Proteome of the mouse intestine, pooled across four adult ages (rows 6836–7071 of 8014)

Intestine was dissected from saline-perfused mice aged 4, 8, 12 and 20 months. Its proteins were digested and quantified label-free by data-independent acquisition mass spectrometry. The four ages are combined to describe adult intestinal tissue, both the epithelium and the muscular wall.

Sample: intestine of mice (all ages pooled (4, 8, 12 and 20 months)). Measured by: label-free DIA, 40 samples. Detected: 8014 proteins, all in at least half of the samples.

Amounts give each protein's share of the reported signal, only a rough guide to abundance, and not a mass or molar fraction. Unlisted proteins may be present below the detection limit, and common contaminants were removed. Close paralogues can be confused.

Hsp90 co-chaperone Cdc37-like 1 (Cdc37l1): 2.4 ppm, seen in 21 of 40; Pleckstrin homology-like domain family B member 2 (Phldb2): 2.4 ppm; Potassium channel tetramerisation domain-containing 12b (Kctd12b): 2.4 ppm; Serine/threonine-protein kinase D3 (Prkd3): 2.4 ppm, seen in 34 of 40; Trafficking protein, kinesin-binding 2 (Trak2): 2.4 ppm; BLOC-1-related complex subunit 6 (Borcs6): 2.4 ppm; Germinal-center associated nuclear protein (Mcm3ap): 2.4 ppm; Cellular retinoic acid-binding protein 1 (Crabp1): 2.4 ppm, seen in 29 of 40; Nuclear factor related to kappa-B-binding protein (Nfrkb): 2.4 ppm.
Rho family-interacting cell polarization regulator 1 (Ripor1): 2.4 ppm; Endoribonuclease Dicer (Dicer1): 2.4 ppm; Sesquipedalian-1 (Pheta1): 2.4 ppm, seen in 31 of 40; 40S small subunit processome assembly factor 1 (Fsaf1): 2.4 ppm; Induced myeloid leukemia cell differentiation protein Mcl-1 homolog (Mcl1): 2.4 ppm; Leucine-rich repeat-containing protein 75A (Lrrc75a): 2.4 ppm; Eukaryotic translation initiation factor 1b (Eif1b): 2.4 ppm; Rho GTPase-activating protein 6 (Arhgap6): 2.4 ppm; DET1- and DDB1-associated protein 1 (Dda1): 2.4 ppm.
SH3 and PX domain-containing protein 2B (Sh3pxd2b): 2.4 ppm, seen in 38 of 40; Glutathione hydrolase 6 (Ggt6): 2.4 ppm; Serine/threonine-protein phosphatase 2A 55 kDa regulatory subunit B delta isoform (Ppp2r2d): 2.4 ppm, seen in 33 of 40; WD repeat and coiled-coil-containing protein (Wdcp): 2.4 ppm, seen in 38 of 40; Ran guanine nucleotide release factor (Rangrf): 2.4 ppm, seen in 36 of 40; Probable helicase with zinc finger domain (Helz): 2.4 ppm, seen in 35 of 40; Integrin alpha-M (Gm49368): 2.4 ppm; Ribosome biogenesis protein SLX9 homolog (Slx9): 2.4 ppm, seen in 39 of 40; Protein phosphatase EYA3 (Eya3): 2.4 ppm.
Peroxisomal membrane protein 11C (Pex11g): 2.4 ppm, seen in 39 of 40; WD repeat-containing protein 70 (Wdr70): 2.3 ppm; Splicing factor ESS-2 homolog (Ess2): 2.3 ppm, seen in 35 of 40; Actin-related protein 5 (Actr5): 2.3 ppm; Nucleolar MIF4G domain-containing protein 1 (Nom1): 2.3 ppm, seen in 39 of 40; Homeobox protein PKNOX1 (Pknox1): 2.3 ppm, seen in 38 of 40; EEF1A lysine methyltransferase 2 (Eef1akmt2): 2.3 ppm; Protein mab-21-like 4 (Mab21l4): 2.3 ppm, seen in 39 of 40; RAS protein activator-like 2 (Rasal2): 2.3 ppm.
Peptide chain release factor 1-like, mitochondrial (Mtrf1l): 2.3 ppm, seen in 38 of 40; Histone-lysine N-methyltransferase PRDM16 (Prdm16): 2.3 ppm, seen in 35 of 40; DALR anticodon-binding domain-containing protein 3 (Dalrd3): 2.3 ppm, seen in 37 of 40; Tumor necrosis factor alpha-induced protein 8-like protein 3 (Tnfaip8l3): 2.3 ppm, seen in 39 of 40; Zinc finger protein 148 (Znf148): 2.3 ppm; Immunoglobulin heavy variable 2-9-1 (Ighv2-9-1): 2.3 ppm; Mediator of RNA polymerase II transcription subunit 23 (Med23): 2.3 ppm, seen in 39 of 40; Serine/threonine-protein kinase SIK3 (Sik3): 2.3 ppm; Rho guanine nucleotide exchange factor 15 (Arhgef15): 2.3 ppm, seen in 33 of 40.
Bone morphogenetic protein receptor type-1A (Bmpr1a): 2.3 ppm, seen in 27 of 40; [F-actin]-monooxygenase MICAL3 (Mical3): 2.3 ppm, seen in 36 of 40; Myocardin-related transcription factor A (Mrtfa): 2.3 ppm; DNA-directed RNA polymerase III subunit RPC3 (Polr3c): 2.3 ppm, seen in 36 of 40; Coiled-coil domain-containing protein 102A (Ccdc102a): 2.3 ppm, seen in 37 of 40; UHRF1 (ICBP90)-binding protein 1 (Uhrf1bp1): 2.3 ppm, seen in 30 of 40; Peptide deformylase, mitochondrial (Pdf): 2.3 ppm, seen in 38 of 40; Protein N-terminal asparagine amidohydrolase (Ntan1): 2.3 ppm; Deoxycytidine kinase (Dck): 2.3 ppm, seen in 34 of 40.
Vomeronasal 2, receptor 107 (Vmn2r107): 2.3 ppm, seen in 27 of 40; Sphingolipid delta(4)-desaturase/C4-monooxygenase DES2 (Degs2): 2.3 ppm, seen in 38 of 40; Protein amnionless (Amn): 2.3 ppm, seen in 36 of 40; Mediator of RNA polymerase II transcription subunit 7 (Med7): 2.3 ppm; Protein IMPACT (Impact): 2.3 ppm; Osteopetrosis-associated transmembrane protein 1 (Ostm1): 2.3 ppm, seen in 37 of 40; RNA polymerase II elongation factor ELL (Ell): 2.3 ppm; Protein FAM151B (Fam151b): 2.3 ppm; Cyclin-L2 (Ccnl2): 2.3 ppm.
Origin recognition complex subunit 4 (Orc4): 2.3 ppm, seen in 37 of 40; CD109 antigen (Cd109): 2.3 ppm, seen in 29 of 40; ATP-binding cassette sub-family A member 9 (Abca9): 2.3 ppm, seen in 38 of 40; Eukaryotic translation initiation factor 4E-binding protein 2 (Eif4ebp2): 2.3 ppm, seen in 32 of 40; Transmembrane protein 201 (Tmem201): 2.3 ppm, seen in 37 of 40; Msx2-interacting protein (Spen): 2.3 ppm; N-terminal amino-acid N(alpha)-acetyltransferase NatA (Naa12): 2.3 ppm, seen in 33 of 40; Protein FAM185A (Fam185a): 2.3 ppm, seen in 39 of 40; Microtubule nucleation factor SSNA1 (Ssna1): 2.3 ppm, seen in 36 of 40.
ATP-binding cassette sub-family C member 10 (Abcc10): 2.3 ppm; Cell surface hyaluronidase (Cemip2): 2.3 ppm, seen in 37 of 40; Chromodomain Y-like protein (Cdyl): 2.3 ppm; E3 ubiquitin-protein ligase HERC2 (Herc2): 2.3 ppm; SWI/SNF-related matrix-associated actin-dependent regulator of chromatin subfamily E member 1-related (Hmg20b): 2.3 ppm, seen in 35 of 40; Interleukin-1 receptor-associated kinase-like 2 (Irak2): 2.2 ppm; Ligand-dependent corepressor (Lcor): 2.2 ppm, seen in 39 of 40; H/ACA ribonucleoprotein complex non-core subunit NAF1 (Naf1): 2.2 ppm, seen in 34 of 40; Ras association domain-containing protein 7 (Rassf7): 2.2 ppm, seen in 37 of 40.
SH3KBP1-binding protein 1 (Shkbp1): 2.2 ppm; Genetic suppressor element 1 (Gse1): 2.2 ppm, seen in 39 of 40; Activin receptor type-1-like (Acvrl1): 2.2 ppm, seen in 39 of 40; Membrane-associated phosphatidylinositol transfer protein 1 (Pitpnm1): 2.2 ppm, seen in 38 of 40; Nitric oxide synthase 1 (Nos1): 2.2 ppm, seen in 33 of 40; Histone-lysine N-methyltransferase EHMT2 (Ehmt2): 2.2 ppm; Bifunctional methylenetetrahydrofolate dehydrogenase/cyclohydrolase 2, mitochondrial (Mthfd2l): 2.2 ppm, seen in 38 of 40; Mitogen-activated protein kinase kinase kinase 5 (Map3k5): 2.2 ppm, seen in 39 of 40; Large subunit GTPase 1 homolog (Lsg1): 2.2 ppm.
F-box only protein 38 (Fbxo38): 2.2 ppm, seen in 39 of 40; 24-hydroxycholesterol 7-alpha-hydroxylase (Cyp39a1): 2.2 ppm, seen in 38 of 40; Pseudouridylate synthase TRUB1 (Trub1): 2.2 ppm; Rho guanine nucleotide exchange factor 18 (Arhgef18): 2.2 ppm, seen in 35 of 40; 2-hydroxyacyl-CoA lyase 1 (Hacl1): 2.2 ppm; Deoxyribonuclease-2-alpha (Dnase2): 2.2 ppm, seen in 23 of 40; Forkhead box protein J3 (Foxj3): 2.2 ppm, seen in 39 of 40; tRNA (34-2'-O)-methyltransferase regulator WDR6 (Wdr6): 2.2 ppm, seen in 39 of 40; Histidine-rich calcium-binding protein (Hrc): 2.2 ppm.
Axin interactor, dorsalization-associated protein (Aida): 2.2 ppm, seen in 34 of 40; Adenomatous polyposis coli protein (Apc): 2.2 ppm, seen in 39 of 40; Cyclin-dependent kinase 13 (Cdk13): 2.2 ppm, seen in 39 of 40; Translation machinery-associated protein 16 (Tma16): 2.2 ppm, seen in 36 of 40; Pleckstrin homology domain-containing family M member 1 (Plekhm1): 2.2 ppm, seen in 39 of 40; Ral GTPase-activating protein subunit alpha-1 (Ralgapa1): 2.2 ppm; Immunoglobulin kappa chain variable 12-89 (Igkv12-89): 2.2 ppm, seen in 26 of 40; Serine-rich coiled-coil domain-containing protein 2 (Ccser2): 2.2 ppm, seen in 36 of 40; NFATC2-interacting protein (Nfatc2ip): 2.2 ppm.
Serine-protein kinase ATM (Atm): 2.2 ppm; 40-kDa huntingtin-associated protein (F8a1): 2.2 ppm; MARVEL domain-containing protein 2 (Marveld2): 2.2 ppm, seen in 36 of 40; Zinc finger protein 592 (Znf592): 2.2 ppm; Leiomodin-3 (Lmod3): 2.2 ppm, seen in 37 of 40; Integrator complex assembly factor BRAT1 (Brat1): 2.2 ppm; Leucine-rich repeat-containing protein 41 (Lrrc41): 2.2 ppm; Phosphatase and actin regulator (Phactr2): 2.2 ppm, seen in 39 of 40; Centrobin (Cntrob): 2.2 ppm, seen in 36 of 40.
E3 ubiquitin-protein ligase NEURL3 (Neurl3): 2.2 ppm, seen in 38 of 40; CBY1-interacting BAR domain-containing protein 2 (Cibar2): 2.2 ppm, seen in 35 of 40; Chromatin-remodeling ATPase INO80 (Ino80): 2.2 ppm, seen in 33 of 40; Immunoglobulin heavy variable 1-62-2 (Ighv1-62-2): 2.2 ppm, seen in 38 of 40; Platelet-derived growth factor receptor alpha (Pdgfra): 2.2 ppm, seen in 39 of 40; MAP kinase-activating death domain protein (Madd): 2.2 ppm; Protein N-terminal glutamine amidohydrolase (Ntaq1): 2.2 ppm, seen in 38 of 40; Cyclin-dependent kinases regulatory subunit 2 (Cks2): 2.2 ppm, seen in 25 of 40; Growth arrest-specific protein 1 (Gas1): 2.2 ppm.
Major urinary protein 3 (Mup3): 2.2 ppm, seen in 24 of 40; ATP-dependent RNA helicase DDX24 (Ddx24): 2.2 ppm, seen in 31 of 40; Kelch-like protein 42 (Klhl42): 2.2 ppm, seen in 27 of 40; Lysosomal-trafficking regulator (Lyst): 2.2 ppm; Polyhomeotic-like protein 3 (Phc3): 2.2 ppm, seen in 31 of 40; Ileal sodium/bile acid cotransporter (Slc10a2): 2.2 ppm, seen in 23 of 40; CMP-N-acetylneuraminate-beta-galactosamide-alpha-2,3-sialyltransferase 1 (St3gal1): 2.2 ppm, seen in 34 of 40; Lymphocyte antigen 6 complex, locus M (Ly6m): 2.2 ppm; Kinase D-interacting substrate 220 (Kidins220): 2.2 ppm.
Exonuclease 3'-5' domain-containing protein 2 (Exd2): 2.1 ppm; Recombining binding protein suppressor of hairless (Rbpj): 2.1 ppm, seen in 38 of 40; Ribosomal protein S6 kinase delta-1 (Rps6kc1): 2.1 ppm; Attractin (Atrn): 2.1 ppm, seen in 39 of 40; AP-5 complex subunit zeta-1 (Ap5z1): 2.1 ppm; Neuroendocrine protein 7B2 (Scg5): 2.1 ppm, seen in 26 of 40; Rho GTPase-activating protein 30 (Arhgap30): 2.1 ppm; Cerebral cavernous malformations protein 2 homolog (Ccm2): 2.1 ppm; P2X purinoceptor 7 (P2rx7): 2.1 ppm, seen in 39 of 40.
Serum amyloid A-4 protein (Saa4): 2.1 ppm, seen in 31 of 40; ATP-dependent DNA helicase Q1 (Recql): 2.1 ppm, seen in 39 of 40; Dual specificity testis-specific protein kinase 2 (Tesk2): 2.1 ppm; Maternal embryonic leucine zipper kinase (Melk): 2.1 ppm, seen in 38 of 40; HAUS augmin-like complex subunit 7 (Haus7): 2.1 ppm; Kinesin-like protein KIF21B (Kif21b): 2.1 ppm; E3 ubiquitin-protein ligase MYCBP2 (Mycbp2): 2.1 ppm; Histone deacetylase 4 (Hdac4): 2.1 ppm, seen in 38 of 40; Mediator of RNA polymerase II transcription subunit 6 (Med6): 2.1 ppm, seen in 36 of 40.
CREB-regulated transcription coactivator 2 (Crtc2): 2.1 ppm, seen in 32 of 40; Cyclin-T1 (Ccnt1): 2.1 ppm, seen in 39 of 40; GATOR2 complex protein MIOS (Mios): 2.1 ppm; TBC domain-containing protein kinase-like protein (Tbck): 2.1 ppm, seen in 31 of 40; PHD finger protein 10 (Phf10): 2.1 ppm, seen in 37 of 40; Transmembrane protein 143 (Tmem143): 2.1 ppm; Protein FAM13B (Fam13b): 2.1 ppm, seen in 38 of 40; SOSS complex subunit C (Inip): 2.1 ppm, seen in 32 of 40; Protein O-glucosyltransferase 2 (Poglut2): 2.1 ppm, seen in 39 of 40.
Mucin-4 (Muc4): 2.1 ppm; Ubiquitin carboxyl-terminal hydrolase 33 (Usp33): 2.1 ppm; 1-phosphatidylinositol 3-phosphate 5-kinase (Pikfyve): 2.1 ppm, seen in 38 of 40; Insulin-like growth factor-binding protein complex acid labile subunit (Igfals): 2.1 ppm, seen in 36 of 40; GTP-binding protein REM 1 (Rem1): 2.1 ppm, seen in 34 of 40; Alpha-amylase 1 (Amy1): 2.1 ppm, seen in 23 of 40; RNA exonuclease 4 (Rexo4): 2.1 ppm, seen in 34 of 40; Polycomb protein Suz12 (Suz12): 2.1 ppm; Immunoglobulin heavy variable 1-53 (Ighv1-53): 2.1 ppm.
SAYSvFN domain-containing protein 1 (Saysd1): 2.1 ppm, seen in 39 of 40; Paladin (Pald1): 2.1 ppm; Sorting nexin-33 (Snx33): 2.1 ppm, seen in 25 of 40; Dehydrogenase/reductase SDR family member 13 (Dhrs13): 2.1 ppm, seen in 32 of 40; Mediator of RNA polymerase II transcription subunit 22 (Med22): 2.1 ppm, seen in 38 of 40; Proto-oncogene tyrosine-protein kinase LCK (Lck): 2.1 ppm; EH domain-binding protein 1 (Ehbp1): 2.1 ppm; Serine/threonine-protein kinase RIO1 (Riok1): 2.1 ppm, seen in 37 of 40; AT-rich interactive domain-containing protein 4B (Arid4b): 2.1 ppm.
Fibroblast growth factor-binding protein 1 (Fgfbp1): 2.1 ppm, seen in 30 of 40; AN1-type zinc finger protein 5 (Zfand5): 2.1 ppm, seen in 39 of 40; Nuclear receptor coactivator 6 (Ncoa6): 2.1 ppm, seen in 36 of 40; Centrosomal protein of 55 kDa (Cep55): 2.1 ppm, seen in 37 of 40; Receptor-type tyrosine-protein phosphatase eta (Ptprj): 2.1 ppm; Complement C1q subcomponent subunit C (C1qc): 2.1 ppm, seen in 36 of 40; AP-4 complex accessory subunit Tepsin (Tepsin): 2.1 ppm; Transcription factor IIIB 90 kDa subunit (Brf1): 2.1 ppm, seen in 26 of 40; URB2 ribosome biogenesis 2 homolog (S. cerevisiae) (Urb2): 2.1 ppm, seen in 28 of 40.
LIM domain-containing protein 2 (Limd2): 2.1 ppm, seen in 35 of 40; Coiled-coil domain-containing protein 50 (Ccdc50): 2.1 ppm; Secretoglobin family 2B member 2 (Scgb2b2): 2.1 ppm, seen in 23 of 40; Histone acetyltransferase p300 (Ep300): 2 ppm; Probable RNA-binding protein 19 (Rbm19): 2 ppm; Complement component C7 (C7): 2 ppm, seen in 34 of 40; MAGE family member D2 (Maged2): 2 ppm, seen in 34 of 40; Potassium channel tetramerisation domain-containing 17 (Kctd17): 2 ppm, seen in 29 of 40; Delta(14)-sterol reductase TM7SF2 (Tm7sf2): 2 ppm, seen in 33 of 40.
Transcription intermediary factor 1-alpha (Trim24): 2 ppm; Signal-transducing adaptor protein 2 (Stap2): 2 ppm, seen in 35 of 40; Rapamycin-insensitive companion of mTOR (Rictor): 2 ppm; Serine/threonine-protein kinase 26 (Stk26): 2 ppm, seen in 35 of 40; Atrial natriuretic peptide receptor 2 (Npr2): 2 ppm, seen in 34 of 40; rRNA-processing protein FCF1 homolog (Fcf1): 2 ppm, seen in 27 of 40; N(6)-adenosine-methyltransferase non-catalytic subunit METTL14 (Mettl14): 2 ppm, seen in 39 of 40; GTPase IMAP family member 9 (Gimap9): 2 ppm, seen in 27 of 40; Grainyhead-like protein 2 homolog (Grhl2): 2 ppm, seen in 38 of 40.
Krueppel-like factor 4 (Klf4): 2 ppm, seen in 31 of 40; Lysine-specific demethylase 6A (Kdm6a): 2 ppm; Myc-associated zinc finger protein (Maz): 2 ppm; Spermatogenesis-associated serine-rich protein 2 (Spats2): 2 ppm, seen in 38 of 40; Hamartin (Tsc1): 2 ppm; Placenta-specific protein 9 (Plac9): 2 ppm, seen in 24 of 40; MICAL-like protein 1 (Micall1): 2 ppm; Alpha-(1,3)-fucosyltransferase 4 (Fut4): 2 ppm, seen in 37 of 40; Cytochrome P450 (Cyp2g1): 2 ppm, seen in 36 of 40.
Docking protein 1 (Dok1): 2 ppm, seen in 35 of 40; Connector enhancer of kinase suppressor of ras 3 (Cnksr3): 2 ppm; Apoptosis-stimulating of p53 protein 2 (Tp53bp2): 2 ppm, seen in 39 of 40; Coilin (Coil): 2 ppm, seen in 39 of 40; Thialysine N-epsilon-acetyltransferase (Sat2): 2 ppm, seen in 25 of 40; Prolyl 3-hydroxylase OGFOD1 (Ogfod1): 2 ppm; Tubby-related protein 3 (Tulp3): 2 ppm, seen in 36 of 40; Immunoglobulin kappa chain variable 6-29 (Igkv6-20): 2 ppm, seen in 32 of 40; Transcription factor SOX-13 (Sox13): 2 ppm.
Serine/threonine-protein kinase VRK2 (Vrk2): 2 ppm, seen in 39 of 40; Ephrin type-A receptor 2 (Epha2): 2 ppm, seen in 36 of 40; S-adenosylmethionine synthase isoform type-1 (Mat1a): 2 ppm, seen in 25 of 40; Glycerol-3-phosphate acyltransferase 1, mitochondrial (Gpam): 2 ppm, seen in 35 of 40; Ribosomal protein S6 kinase beta-1 (Rps6kb1): 2 ppm; Heparan sulfate 2-O-sulfotransferase 1 (Hs2st1): 2 ppm; Kinesin-like protein KIF3B (Kif3b): 2 ppm, seen in 39 of 40; Forkhead box protein O3 (Foxo3): 2 ppm; Methyl-CpG-binding domain protein 1 (Mbd1): 2 ppm.
Nuclear receptor 2C2-associated protein (Nr2c2ap): 2 ppm, seen in 36 of 40; Ras-specific guanine nucleotide-releasing factor 2 (Rasgrf2): 2 ppm, seen in 34 of 40.